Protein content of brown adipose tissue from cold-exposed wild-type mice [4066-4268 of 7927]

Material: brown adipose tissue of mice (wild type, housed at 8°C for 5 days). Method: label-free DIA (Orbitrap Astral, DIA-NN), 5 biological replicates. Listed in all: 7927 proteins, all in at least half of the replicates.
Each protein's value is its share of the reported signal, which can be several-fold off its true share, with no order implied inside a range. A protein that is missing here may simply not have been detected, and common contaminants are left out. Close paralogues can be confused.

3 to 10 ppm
ATP-binding cassette sub-family A member 9 (Abca9); Multidrug resistance-associated protein 1 (Abcc1); ATP-binding cassette sub-family F member 3 (Abcf3); Disintegrin and metalloproteinase domain-containing protein 9 (Adam9); Alkyldihydroxyacetonephosphate synthase, peroxisomal (Agps); Agrin (Agrn); Axin interactor, dorsalization-associated protein (Aida); Angiopoietin-related protein 2 (Angptl2); Serine/threonine-protein phosphatase 6 regulatory ankyrin repeat subunit B (Ankrd44); Ankyrin repeat domain-containing protein 9 (Ankrd9); Adenine nucleotide translocase lysine N-methyltransferase (Antkmt); Amyloid-beta precursor protein (App); Arf-GAP with Rho-GAP domain, ANK repeat and PH domain-containing protein 3 (Arap3); E3 ubiquitin-protein ligase ARIH1 (Arih1); Ubiquitin-like protein ATG12 (Atg12); Autophagy-related protein 16-1 (Atg16l1); Cysteine protease ATG4B (Atg4b); V-type proton ATPase 116 kDa subunit a 2 (Atp6v0a2); Galactosylgalactosylxylosylprotein 3-beta-glucuronosyltransferase 3 (B3gat3); Beta-1,3-glucosyltransferase (B3glct); Beta-1,4-glucuronyltransferase 1 (B4gat1); BRCA2 and CDKN1A-interacting protein (Bccip); Bridging integrator 2 (Bin2); Integrator complex assembly factor BRAT1 (Brat1); Bystin (Bysl); Cyclin-Y (Ccny); Vacuolar fusion protein CCZ1 homolog (Ccz1); Cell division cycle protein 16 homolog (Cdc16); CDK5 regulatory subunit-associated protein 3 (Cdk5rap3); Cysteine dioxygenase type 1 (Cdo1).
CLIP-associating protein 2 (Clasp2); Claudin-5 (Cldn5); Calsyntenin-3 (Clstn3); Protoheme IX farnesyltransferase, mitochondrial (Cox10); CTP synthase 1 (Ctps1); Cytochrome b-245 light chain (Cyba); Leydig cell tumor 10 kDa protein homolog (D8Ertd738e); Dynactin subunit 6 (Dctn6); DCN1-like protein 1 (Dcun1d1); 7-dehydrocholesterol reductase (Dhcr7); Polyprenol dehydrogenase (Dhrsx); DnaJ homolog subfamily C member 16 (Dnajc16); Dihydropyrimidine dehydrogenase [NADP(+)] (Dpyd); Dynein light chain Tctex-type 1 (Dynlt1); Elongation factor-like GTPase 1 (Efl1); Translation initiation factor eIF2B subunit delta (Eif2b4); Elongator complex protein 3 (Elp3); ELKS/Rab6-interacting/CAST family member 1 (Erc1); Endoplasmic reticulum-Golgi intermediate compartment protein 2 (Ergic2); Exocyst complex component 6 (Exoc6); Protein FAM177A1 (Fam177a1); Protein FAM76B (Fam76b); Protein FAM91A1 (Fam91a1); F-box/LRR-repeat protein 20 (Fbxl20); F-box only protein 22 (Fbxo22); Formin-like protein 1 (Fmnl1); Protein farnesyltransferase subunit beta (Fntb); Gamma-aminobutyric acid receptor-associated protein (Gabarap); Galactose-1-phosphate uridylyltransferase (Galt); Neutral alpha-glucosidase C (Ganc).
Glycine amidinotransferase, mitochondrial (Gatm); GRIP and coiled-coil domain-containing protein 1 (Gcc1); Gamma-glutamylcyclotransferase (Ggct); Golgi-associated plant pathogenesis-related protein 1 (Glipr2); GRB2-related adapter protein (Grap); Beta-adrenergic receptor kinase 1 (Grk2); Gasdermin-D (Gsdmd); GTP-binding protein 1 (Gtpbp1); Guanylate cyclase soluble subunit alpha-1 (Gucy1a1); Huntingtin-interacting protein 1-related protein (Hip1r); Integrin-linked kinase-associated serine/threonine phosphatase 2C (Ilkap); Inositol polyphosphate 5-phosphatase K (Inpp5k); Integrin beta-5 (Itgb5); Influenza virus NS1A-binding protein homolog (Ivns1abp); Junctional adhesion molecule B (Jam2); Kinesin-like protein KIF1C (Kif1c); KIF-binding protein (Kifbp); La-related protein 4B (Larp4b); LIM domain-binding protein 3 (Ldb3); LEM domain-containing protein 2 (Lemd2); Leucine-rich repeat-containing G-protein coupled receptor 6 (Lgr6); Lysyl oxidase homolog 1 (Loxl1); Mitogen-activated protein kinase kinase kinase 2 (Map3k2); N6-Methyl-AMP deaminase (Mapda); Major facilitator superfamily domain-containing protein 8 (Mfsd8); Protein MON2 homolog (Mon2); MORC family CW-type zinc finger protein 3 (Morc3); Mevalonate kinase (Mvk); Unconventional myosin-IXb (Myo9b); N-acyl-phosphatidylethanolamine-hydrolyzing phospholipase D (Napepld).
Negative elongation factor A (Nelfa); Nitric oxide-associated protein 1 (Noa1); Nucleolar protein 58 (Nop58); N-acetylneuraminate lyase (Npl); Nuclear RNA export factor 1 (Nxf1); Protein O-GlcNAcase (Oga); Oxidation resistance protein 1 (Oxr1); Ig kappa chain V-III region PC 7132 (P01655); Ig heavy chain V region 36-65 (P01747); Peroxisomal N(1)-acetyl-spermine/spermidine oxidase (Paox); Protein-L-isoaspartate O-methyltransferase domain-containing protein 1 (Pcmtd1); Proline-, glutamic acid- and leucine-rich protein 1 (Pelp1); Peroxisome assembly protein 12 (Pex12); Peroxisomal ATPase PEX6 (Pex6); Geranylgeranyl transferase type-1 subunit beta (Pggt1b); Phosphoglucomutase-like protein 5 (Pgm5); CDP-diacylglycerol--glycerol-3-phosphate 3-phosphatidyltransferase, mitochondrial (Pgs1); Peptidyl-prolyl cis-trans isomerase NIMA-interacting 4 (Pin4); Serine/threonine-protein kinase N2 (Pkn2); 1-phosphatidylinositol 4,5-bisphosphate phosphodiesterase delta-3 (Plcd3); 1-phosphatidylinositol 4,5-bisphosphate phosphodiesterase gamma-2 (Plcg2); Pleckstrin homology domain-containing family F member 1 (Plekhf1); Phosphomevalonate kinase (Pmvk); Patatin-like phospholipase domain-containing protein 6 (Pnpla6); Podocan (Podn); Polymerase delta-interacting protein 3 (Poldip3); DNA-directed RNA polymerases I and III subunit RPAC1 (Polr1c); DNA-directed RNA polymerase II subunit RPB1 (Polr2a); Nuclear envelope pore membrane protein POM 121 (Pom121); Protein phosphatase 1 regulatory subunit 14A (Ppp1r14a).
Protein phosphatase 1 regulatory subunit 3B (Ppp1r3b); Calcineurin subunit B type 1 (Ppp3r1); cGMP-dependent protein kinase 1 (Prkg1); Major prion protein (Prnp); Pre-mRNA-processing factor 6 (Prpf6); Protein PRRC2A (Prrc2a); Receptor-type tyrosine-protein phosphatase gamma (Ptprg); Parvalbumin alpha (Pvalb); Ras-related protein Rab-2B (Rab2b); Ras-related protein Rab-3B (Rab3b); Ral GTPase-activating protein subunit alpha-2 (Ralgapa2); Ran-binding protein 3 (Ranbp3); Ras-specific guanine nucleotide-releasing factor 2 (Rasgrf2); Ras-like protein family member 12 (Rasl12); RNA-binding motif, single-stranded-interacting protein 2 (Rbms2); RCC1 and BTB domain-containing protein 2 (Rcbtb2); RAB11-binding protein RELCH (Relch); Man(5)GlcNAc(2)-PP-dolichol translocation protein RFT1 (Rft1); Regulator of microtubule dynamics protein 2 (Rmdn2); E3 ubiquitin-protein ligase RING2 (Rnf2); E3 ubiquitin-protein ligase BRE1B (Rnf40); RING-box protein 2 (Rnf7); Replication protein A 70 kDa DNA-binding subunit (Rpa1); Replication protein A 32 kDa subunit (Rpa2); Large ribosomal subunit protein eL39 (Rpl39); Ribonuclease P protein subunit p30 (Rpp30); Ribosomal protein S6 kinase alpha-4 (Rps6ka4); Mitochondrial mRNA pseudouridine synthase Rpusd3 (Rpusd3); Scaffold attachment factor B2 (Safb2); Sterile alpha motif domain-containing protein 9-like (Samd9l).
SEC14-like protein 2 (Sec14l2); Small EDRK-rich factor 2 (Serf2); SEC14 domain and spectrin repeat-containing protein 1 (Sestd1); Histone-lysine N-methyltransferase SETD7 (Setd7); SHC-transforming protein 1 (Shc1); Monocarboxylate transporter 10 (Slc16a10); Solute carrier family 25 member 36 (Slc25a36); Sodium- and chloride-dependent taurine transporter (Slc6a6); SWI/SNF-related matrix-associated actin-dependent regulator of chromatin subfamily A member 2 (Smarca2); SNF-related serine/threonine-protein kinase (Snrk); Ankyrin repeat domain-containing protein SOWAHC (Sowahc); Spastin (Spast); Serine palmitoyltransferase 1 (Sptlc1); Sequestosome-1 (Sqstm1); Signal recognition particle 19 kDa protein (Srp19); Serine/threonine-protein kinase STK11 (Stk11); Serine/threonine-protein kinase 38-like (Stk38l); Striatin-interacting protein 1 (Strip1); Syntaxin-binding protein 6 (Stxbp6); TGF-beta-activated kinase 1 and MAP3K7-binding protein 1 (Tab1); TBC1 domain family member 17 (Tbc1d17); TBC1 domain family member 25 (Tbc1d25); Testis development-related protein (Tdrp); Tuftelin-interacting protein 11 (Tfip11); THO complex subunit 2 (Thoc2); Transmembrane protein 104 (Tmem104); Transmembrane protein 106B (Tmem106b); Transmembrane protein 19 (Tmem19); Transmembrane protein 201 (Tmem201); Transmembrane protein 254 (Tmem254).
Transmembrane protein 45B (Tmem45b); Torsin-1A (Tor1a); Translocating chain-associated membrane protein 1 (Tram1); E3 ubiquitin-protein ligase TRIM21 (Trim21); E3 ubiquitin-protein ligase TRIP12 (Trip12); Thyroid receptor-interacting protein 6 (Trip6); tRNA (adenine(58)-N(1))-methyltransferase non-catalytic subunit TRM6 (Trmt6); TSC22 domain family protein 4 (Tsc22d4); Tetraspanin-9 (Tspan9); Alpha-taxilin (Txlna); Ubiquitin/ISG15-conjugating enzyme E2 L6 (Ube2l6); Ubiquitin domain-containing protein UBFD1 (Ubfd1); Ubiquitin carboxyl-terminal hydrolase isozyme L1 (Uchl1); Ubiquinol-cytochrome c reductase complex assembly factor 6 (Uqcc6); Vesicle-associated membrane protein 2 (Vamp2); Ribosome biogenesis protein WDR12 (Wdr12); WD repeat-containing protein 44 (Wdr44); WD repeat domain phosphoinositide-interacting protein 4 (Wdr45); Wolframin (Wfs1); Protein YIPF4 (Yipf4); Zinc finger TRAF-type-containing protein 1 (Zftraf1); Zinc finger FYVE domain-containing protein 16 (Zfyve16); Centromere/kinetochore protein zw10 homolog (Zw10).